cel-1 – Fatty acid synthase subunit alpha, Neurospora crassa

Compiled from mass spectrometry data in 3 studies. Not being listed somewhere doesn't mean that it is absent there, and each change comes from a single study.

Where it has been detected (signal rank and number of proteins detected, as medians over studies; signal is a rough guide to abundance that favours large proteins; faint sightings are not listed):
- mycelium — rank 6 of 3600 (1 study)
- conidia — rank 6 of 3600 (1 study)
- cultured cells — rank 34 of 3200 (2 studies, 9 to 59)